Gstz1 – Maleylacetoacetate isomerase, Mus musculus (entries 1 to 182 of 365)

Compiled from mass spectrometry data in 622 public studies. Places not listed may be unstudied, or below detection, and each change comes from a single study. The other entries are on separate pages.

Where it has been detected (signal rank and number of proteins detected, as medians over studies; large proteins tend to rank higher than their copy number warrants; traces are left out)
gonadal adipose tissue — no. 64 of 6400 (1 study)
subcutaneous white adipose tissue — no. 130 of 6100 (3 studies, 76 to 300)
liver — no. 110 of 4300 (99 studies, middle half 80 to 180)
subcutaneous adipose tissue — no. 130 of 6200 (2 studies, 67 to 200)
visceral adipose tissue — no. 140 of 6300 (2 studies, 72 to 200)
adipose tissue — no. 150 of 6500 (1 study)
epididymal white adipose tissue — no. 150 of 4800 (5 studies, 59 to 170)
kidney tubules — no. 180 of 6100 (2 studies, 170 to 190)
primary hepatocytes — no. 230 of 4900 (2 studies, 110 to 350)
hepatocytes — no. 210 of 3600 (6 studies, 53 to 430)
gonadal white adipose tissue — no. 120 of 1000 (1 study)
gonadal white adipocytes — no. 380 of 7600 (1 study)
mammary xenograft tumor (Homo sapiens with Mus musculus) — no. 430 of 8100 (1 study)
kidney — no. 360 of 4800 (28 studies, middle half 310 to 460)
brown adipose tissue — no. 340 of 3800 (12 studies, middle half 270 to 430)
tendon — no. 390 of 3600 (1 study)
3T3-L1 adipocytes — no. 370 of 2200 (1 study)
urine — no. 360 of 2000 (1 study)
kidney cortex — no. 350 of 1700 (2 studies, 210 to 490)
muscle-tendon junction — no. 510 of 3400 (1 study)
heart infarct border zone — no. 550 of 2900 (1 study)
right ventricle — no. 720 of 4800 (4 studies, 620 to 820)
midbrain — no. 760 of 5100 (1 study)
prostate — no. 650 of 3100 (2 studies, 590 to 710)
left ventricle — no. 810 of 4700 (6 studies, 660 to 1100)
kidney (Mus musculus with Mouse kidney parvovirus) — no. 540 of 2100 (1 study)
skeletal muscle fibers — no. 520 of 1800 (1 study)
pancreatic islets — no. 940 of 5700 (6 studies, 640 to 3000)
soleus muscle — no. 850 of 4200 (7 studies, 440 to 1000)
rectus femoris muscle — no. 680 of 2700 (1 study)
large intestine — no. 1100 of 7300 (1 study)
pancreas — no. 1100 of 7000 (3 studies)
right atrium — no. 1000 of 5500 (2 studies, 780 to 1300)
left atrium — no. 1000 of 5300 (2 studies, 800 to 1200)
heart — no. 840 of 3500 (32 studies, middle half 670 to 1200)
heart left ventricle — no. 710 of 2500 (8 studies, middle half 630 to 960)
cardiomyocytes — no. 610 of 1800 (3 studies, 490 to 910)
glomerulus — no. 960 of 4200 (5 studies, 670 to 2100)
diaphragm — no. 1200 of 6100 (1 study)
sciatic nerve — no. 1200 of 6400 (5 studies, 840 to 1900)
C2C12 myotubes — no. 1100 of 5300 (2 studies, 660 to 1600)
lacrimal gland — no. 600 of 1500 (1 study)
peripheral nerve — no. 890 of 2900 (1 study)
submandibular gland — no. 1100 of 3900 (1 study)
spinal cord — no. 1000 of 3400 (4 studies, 830 to 1200)
mini-oocytes — no. 1400 of 6000 (1 study)
nucleus accumbens — no. 1300 of 5400 (1 study)
cortical cultures (Mus musculus with Human alphaherpesvirus 1) — no. 1100 of 4100 (1 study)
abscess interface (Mus musculus with Staphylococcus aureus) — no. 840 of 2200 (1 study)
neuroblastoma tumor — no. 1600 of 8200 (2 studies, 1300 to 2000)
back skin — no. 1100 of 3600 (1 study)
pancreatic epithelial cells — no. 1400 of 5400 (1 study)
Neuro-2a cells — no. 1600 of 6900 (3 studies, 1100 to 3500)
cortex — no. 1200 of 4200 (3 studies, 920 to 1600)
stomach — no. 1700 of 7700 (3 studies, 1200 to 2800)
sublingual gland — no. 1200 of 3900 (1 study)
MIN6 cells — no. 1400 of 5600 (2 studies, 1200 to 1700)
muscle — no. 1100 of 3500 (1 study)
skeletal muscle — no. 1100 of 3200 (14 studies, middle half 990 to 1400)
lung — no. 1500 of 5700 (18 studies, middle half 1300 to 2000)
aorta — no. 1000 of 2800 (4 studies, 790 to 1300)
oocytes — no. 1400 of 4800 (2 studies, 1300 to 1500)
thymus — no. 1800 of 7900 (2 studies, 1500 to 2200)
thalamus — no. 1900 of 8800 (1 study)
hypothalamus — no. 1300 of 3900 (9 studies, middle half 1000 to 1300)
gastrocnemius muscle — no. 1100 of 3100 (6 studies, 520 to 1700)
cortical cultures — no. 1400 of 4200 (1 study)
cecum — no. 1400 of 4200 (1 study)
alveolar type 2 cells — no. 1300 of 3700 (1 study)
lens fiber cells — no. 1000 of 2300 (1 study)
ventral tegmental area — no. 1200 of 3200 (1 study)
reprogrammed hepatocytes — no. 1300 of 3800 (1 study)
skin — no. 1600 of 5400 (2 studies, 1500 to 1700)
brain endothelial cells — no. 1600 of 5500 (3 studies, 1500 to 2000)
nucleus pulposus — no. 1400 of 4300 (1 study)
brain — no. 1600 of 5200 (36 studies, middle half 1400 to 2100)
cerebellum — no. 1500 of 4500 (8 studies, middle half 1200 to 1700)
medial prefrontal cortex — no. 1100 of 2400 (1 study)
middle cerebral artery — no. 740 of 1100 (1 study)
ovary — no. 1900 of 6900 (2 studies, 1800 to 2000)
gastric epithelial cells — no. 1500 of 4400 (1 study)
astrocytes — no. 1900 of 6800 (2 studies, 1200 to 2700)
thoracic aorta — no. 2100 of 7900 (1 study)
tibialis anterior muscle — no. 1000 of 2000 (3 studies, 1000 to 1500)
cerebral cortex — no. 1900 of 6300 (11 studies, middle half 1700 to 2400)
inhibitory forebrain neurons — no. 1500 of 3800 (1 study)
small intestine — no. 1900 of 6000 (2 studies, 1200 to 2600)
cortical GFP-negative cells — no. 1400 of 3200 (1 study)
full-grown oocytes — no. 1600 of 4200 (1 study)
corpus callosum — no. 1700 of 5100 (2 studies, 1600 to 1900)
quadriceps muscle — no. 1400 of 3100 (3 studies, 1300 to 1500)
blood plasma — no. 930 of 1400 (3 studies, 540 to 1500)
fetal liver HSPCs — no. 1400 of 3300 (1 study)
B16-F10 cells — no. 2200 of 7400 (1 study)
triceps brachii muscle — no. 1100 of 2000 (1 study)
preMegE bone marrow progenitors — no. 1600 of 4200 (1 study)
spinal cord neural stem cells — no. 1900 of 5400 (1 study)
hippocampus — no. 1700 of 4500 (35 studies, middle half 1500 to 2200)
medial forebrain bundle — no. 1000 of 1500 (1 study)
oocytes and preimplantation embryos — no. 1300 of 2600 (1 study)
olfactory bulb — no. 1400 of 2800 (1 study)
distal colon — no. 2000 of 6000 (1 study)
proximal colon — no. 2000 of 5900 (1 study)
glomeruli — no. 2600 of 9700 (1 study)
colon epithelial cells — no. 2200 of 6800 (3 studies, 1700 to 2300)
striatum — no. 2000 of 5400 (6 studies, 1000 to 3100)
sperm — no. 1700 of 4200 (3 studies, 1500 to 1900)
kidney glomerulus — no. 2500 of 8800 (1 study)
prefrontal cortex — no. 2000 of 5600 (4 studies, 1400 to 2800)
forepaw — no. 1600 of 3500 (1 study)
intestine — no. 2400 of 7600 (3 studies, 2400 to 3100)
synovial fluid — no. 1200 of 2000 (1 study)
motor cortex — no. 1300 of 2100 (1 study)
preCFU-E bone marrow progenitors — no. 1900 of 4400 (1 study)
forebrain — no. 2500 of 7600 (1 study)
ileum — no. 2200 of 6100 (1 study)
Purkinje cells — no. 1500 of 2600 (1 study)
lung tumor — no. 2200 of 5500 (1 study)
B16 cells — no. 2200 of 5600 (1 study)
bone marrow — no. 2600 of 7600 (2 studies, 1500 to 3600)
iKras PDAC cells — no. 2100 of 5100 (1 study)
C2C12 cells — no. 2500 of 7200 (1 study)
mIMCD3 cells — no. 2200 of 5400 (1 study)
macrophages — no. 2200 of 5500 (2 studies, 630 to 3800)
small cell lung cancer cells — no. 2300 of 5700 (1 study)
aortic arch — no. 1300 of 1900 (2 studies, 1100 to 1500)
lens — no. 1700 of 3100 (2 studies)
dentate gyrus — no. 2100 of 4700 (1 study)
pancreatic cancer organoids — no. 2200 of 5100 (1 study)
neural retina — no. 2400 of 6200 (2 studies, 2300 to 2600)
retina — no. 2200 of 4800 (7 studies, 1800 to 3800)
NSC-34 cells — no. 2500 of 6300 (1 study)
colon — no. 2000 of 3900 (9 studies, middle half 1500 to 2100)
small intestine epithelium — no. 2100 of 4200 (2 studies, 1900 to 2200)
reticulocytes — no. 1700 of 2700 (1 study)
cortical astrocytes — no. 2600 of 6500 (1 study)
cancer-associated fibroblasts — no. 2400 of 5500 (1 study)
intestinal organoids — no. 2400 of 5300 (2 studies, 1900 to 2900)
testis — no. 2400 of 5200 (9 studies, middle half 2000 to 2600)
BV-2 cells — no. 2800 of 7100 (2 studies, 2700 to 2900)
calvarial osteoblasts — no. 2300 of 4800 (1 study)
liver-recruited macrophages — no. 2300 of 4600 (1 study)
KPK cells — no. 2000 of 3700 (1 study)
splenic red pulp macrophages — no. 2700 of 6400 (1 study)
cerebrospinal fluid — no. 1800 of 2800 (1 study)
LM3 cells — no. 2600 of 5800 (1 study)
circle of Willis — no. 2200 of 4000 (1 study)
intestinal epithelial cells — no. 3000 of 7300 (1 study)
AML12 cells — no. 2700 of 5800 (2 studies, 2500 to 2800)
primary neurons — no. 3400 of 9200 (1 study)
dorsal root ganglion — no. 3100 of 7900 (3 studies, 2600 to 3300)
colon epithelium (Mus musculus with Citrobacter rodentium) — no. 2800 of 6300 (1 study)
KP-1 cells — no. 2200 of 3600 (1 study)
hippocampal neurons — no. 3100 of 7300 (2 studies, 2200 to 3900)
mixed forebrain culture — no. 2100 of 3300 (1 study)
bEnd.3 cells — no. 2700 of 5300 (2 studies, 2300 to 3000)
N9 microglia — no. 2900 of 6300 (1 study)
blood progenitor cells — no. 3300 of 8300 (1 study)
Paneth cells (Mus musculus with Salmonella enterica) — no. 2500 of 4600 (1 study)
peritoneal macrophages — no. 3100 of 6800 (1 study)
paw skin — no. 3100 of 6900 (2 studies, 2800 to 3500)
Paneth cells — no. 2500 of 4600 (1 study)
hippocampal CA pyramidal cell layer — no. 2300 of 3800 (1 study)
fibroblasts — no. 3400 of 7900 (1 study)
ML-1 cells — no. 3200 of 7000 (1 study)
LLC cells — no. 2800 of 5500 (1 study)
primary myoblasts — no. 3000 of 6000 (1 study)
hematopoietic progenitor cells — no. 3200 of 6600 (1 study)
spermatocytes — no. 3200 of 7000 (1 study)
spermatogonia — no. 3300 of 7300 (1 study)
bone marrow inflammatory monocytes — no. 3200 of 6700 (1 study)
jejunum — no. 2900 of 5400 (3 studies, 2400 to 2900)
spleen — no. 3600 of 8200 (6 studies, 1500 to 4800)
alveolar macrophages — no. 2500 of 4000 (1 study)
pluripotent stem cells — no. 3300 of 7000 (1 study)
colon (Mus musculus with Citrobacter rodentium) — no. 2700 of 4700 (1 study)
gastruloids — no. 2800 of 5000 (1 study)
cortical neurons — no. 3100 of 5800 (6 studies, 2800 to 3500)
liver sinusoidal endothelial cells — no. 3200 of 6500 (1 study)
cultured hippocampal neurons — no. 2700 of 4400 (1 study)
NIH-3T3 cells — no. 2700 of 4600 (4 studies, 2600 to 3100)
immortalized bone marrow-derived macrophages — no. 3200 of 6300 (1 study)